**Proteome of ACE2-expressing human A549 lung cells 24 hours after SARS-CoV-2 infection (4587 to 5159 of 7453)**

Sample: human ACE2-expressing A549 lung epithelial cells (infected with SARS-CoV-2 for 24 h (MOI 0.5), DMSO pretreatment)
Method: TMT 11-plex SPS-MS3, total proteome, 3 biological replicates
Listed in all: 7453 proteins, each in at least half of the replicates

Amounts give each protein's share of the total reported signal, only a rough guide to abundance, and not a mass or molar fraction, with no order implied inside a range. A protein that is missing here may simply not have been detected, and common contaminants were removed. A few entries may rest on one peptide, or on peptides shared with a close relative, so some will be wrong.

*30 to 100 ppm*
ACSL5; AFG1L; AKAP10; ANAPC2; ARRB1; ATPAF2; BET1; C2orf49; C8orf33; CCDC91; CDIPT; CDKN1B; CDYL; CEP41; CHAF1A; CHD5; CLNS1A; CMTM6; COMMD5; COPRS.
CROT; CSNK1G3; DCDC2; DMTN; ENDOD1; ERI3; ETFDH; FAIM; FAM120B; FAM177A1; GALNT13; GLIPR2; HID1; INTS6; ISCA2; KCTD15; KIAA1143; KIF20B; KIF2C; KIF3B.
LCMT1; LRRC8D; LSM7; MIB1; MICOS13; MTM1; MYCBP2; NAGLU; NCOA2; NCOA4; NOL3; PCIF1; PCTP; PHKA2; PHLDB1; PLEKHA1; PLIN2; PNISR; PPIL2; PPOX.
PRAG1; PRKRIP1; RALGAPA2; RAP2B; RCC1L; RCCD1; RNF167; RNF2; RNF31; RUFY2; SEC31B; SHANK2; SLC22A3; SLC39A6; SMYD5; SNUPN; SNX15; SNX7; SP1; STEEP1.
STK17A; TAF10; TAMM41; TENT4B; TMCO3; TMEM115; TNRC6A; TRAPPC5; TSEN2; TTC28; TTC9C; UBE2F; UBL5; UBP1; UNC80; USP22; WDR73; ZFAND1; ZMYM2; ZNF280C.

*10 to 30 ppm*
A1CF; AAK1; ABCB10; ACYP2; ADD3; ADGRG6; ADSS1; AFTPH; AGA; AGO1; AGTRAP; AK9.
ALMS1; ANK3; ANKRD54; ANO8; AP1S1; APC; APOBEC3B; ARG1; ARL14EP; ARMH3; ARSL; ASAP1.
ASDURF; ASPM; ATAD2B; ATF7IP; ATG2B; ATG4B; ATM; ATP5MF; ATP5MJ; ATP6AP1; ATP7A; B4GALT4.
BBX; BCAR3; BCL3; BCL7A; BLOC1S3; BMI1; BOD1; BRD1; BRMS1L; BTD; C15orf40; C18orf32.
C19orf47; C1D; C5orf24; C7orf25; CABLES1; CACTIN; CANT1; CBR4; CDA; CDCA2; CDCA5; CDH4.
CDKN2C; CENPS; CERS5; CES1; CETN3; CFAP100; CFAP298; CFAP36; CFAP47; CFB; CGN; CHAC2.
CIAO2A; CIAO3; CIC; CKAP2; CLDN2; CLN6; CMC2; CNIH4; CNNM2; CNNM3; CNNM4; COL5A1.
COQ3; COQ7; COX17; CREB1; CRELD1; CRLF3; CROCC; CROCC2; CRYAB; CSNK1D; CSNK1E; CTDSPL2.
CYHR1; CYSTM1; DCAF11; DCAKD; DCP1A; DCTN6; DCUN1D5; DEGS1; DERL2; DHRS1; DHRS13; DHX33.
DHX40; DMAC2; DNAJB4; DNAJC19; DOCK11; DOCK3; DPAGT1; DPM3; DPP4; DPP8; DPY30; DTWD1.
DYNLT3; E2F4; EIF1AY; EIF2AK4; EPC1; FADD; FAM20B; FAM234A; FAM76B; FAM83D; FANCD2; FBXL20.
FBXO30; FBXO7; FHIP2B; FNTB; FOSL2; FOXG1; FOXRED1; FUCA2; FYTTD1; GABARAPL2; GABPB1; GAN.
GATB; GATC; GBP2; GEN1; GGA1; GLUL; GM2A; GOLGA7; GPAT3; GPAT4; GPATCH2; GPR107.
GPR89B; GPT2; GRB10; GSDMA; GSTA2; GTF2H1; GTPBP1; HAUS1; HAVCR1; HDHD3; HELZ; HGD.
HIKESHI; HIRIP3; HSD17B8; HSPA13; HTRA2; IDNK; IFRD2; IFT140; IMPACT; INTS10; IRAK1; IRS1.
JMJD1C; KANK1; KCTD3; KCTD5; KIAA0319L; KIF16B; KIRREL1; KRAS; L2HGDH; LANCL2; LAPTM4B; LRP8.
LRRC20; LSM1; LSM14B; LSM3; LSM8; LTV1; LUC7L2; LYRM4; MAFG; MALSU1; MAN1A1; MANBAL.
MAP3K7; MAP4K3; MAPK9; MAX; MCAT; MECR; MED10; MED12; MED21; MED24; MEFV; METTL2B.
MFN2; MFSD6; MGAT1; MICAL1; MICAL2; MID1IP1; MID2; MKRN1; MLLT1; MOB2; MORC3; MORF4L2.
MPDU1; MPHOSPH8; MRPL18; MRPL27; MRPS14; MRPS33; MSI1; MSTO1; MT-ATP6; MTARC1; MTERF3; MTFR1L.
MTMR9; MUL1; MVB12A; MYADM; MYH3; MYO10; MYO18B; MZT2B; NAA16; NAA38; NADSYN1; NAPRT.
NARF; NAT1; NCAPG2; NDUFAF1; NEB; NEK6; NEK7; NEMP1; NEU1; NFRKB; NFXL1; NIPSNAP3A.
NKAP; NKIRAS2; NOVA1; NRBF2; NRBP1; NSD2; NSMCE1; NT5DC2; NTMT1; NTN4; NUDT16L1; NUDT8.
NUP42; NUSAP1; NYNRIN; OBI1; ORC4; OTUD7B; OTULIN; OXLD1; PAGR1; PALMD; PAPPA; PARP12.
PARP9; PDE6D; PDF; PDLIM2; PEG3; PET100; PEX3; PGGT1B; PHACTR2; PHAF1; PHF12; PHF8.
PHLDA2; PI4K2B; PIGO; PKD2; PLCH1; PLD2; POLR2L; POLR3C; POLRMT; PPIP5K2; PPP2CB; PRCP.
PRKCI; PTEN; PTPRS; PYROXD2; R3HCC1; RAB23; RAB5IF; RABL2B; RANBP6; RAP1GAP; RAPGEF2; RARRES1.
RASA2; RASSF8; RB1CC1; RBFOX2; RBM19; RBMX2; RBMY1B; RBSN; REL; RERE; RFC3; RFT1.
RGPD5; RIC8B; RIMOC1; RIPK1; RIPK2; RNASEL; RNF141; RNF220; RP9; RPL22L1; RPL39; RPP38.
RPUSD4; RRP36; RSBN1; RSRC1; RXRB; S100P; SAP130; SAP30; SARAF; SCEL; SDHD; SDR39U1.
SEC14L4; SEC16B; SEMA4B; SEPHS2; SERINC5; SESTD1; SETDB1; SFSWAP; SGPP1; SH3RF1; SHCBP1; SLC12A7.
SLC20A2; SLC25A19; SLC29A1; SLC2A3; SLC30A7; SLC4A3; SLC67A1; SLC7A6; SMARCD1; SMIM20; SMOC1; SNRPD1.
SNX29; SPOUT1; SRBD1; STAT2; STAT5B; STK26; SYVN1; SZRD1; TAF5; TAF7; TANGO6; TARBP2.
TBC1D20; TBC1D24; TBC1D2B; TBC1D8; TBC1D9; TDP1; TDRKH; TEAD3; TENT4A; TFCP2; TGFB1I1; THAP12.
TIMM10B; TIMM21; TIMM29; TIMP2; TLE1; TM4SF4; TMED5; TMEM181; TMEM70; TMUB1; TNPO2; TOMM22.
TOMM7; TPPP; TPRKB; TRAF6; TRAFD1; TRAPPC1; TRAPPC2L; TRIAP1; TRIM23; TRIM24; TRIM65; TSKU.
TSR2; TTC5; TTI1; TUBGCP3; TUT4; TVP23B; TYK2; TYMS; UAP1; UBAC1; UBASH3B; UBE2E2.
UBR3; UBXN2B; UNC119B; UNK; URM1; USP16; USP32; USP40; UXS1; VMA22; VPS8; WBP4.
WDR45B; WDR89; WRAP53; WWC3; XPNPEP3; XYLB; ZFC3H1; ZFYVE21; ZMIZ2; ZNF24; ZNF281; ZNF428.
ZNF579; ZNF618; ZNF800; ZNG1A; ZWILCH.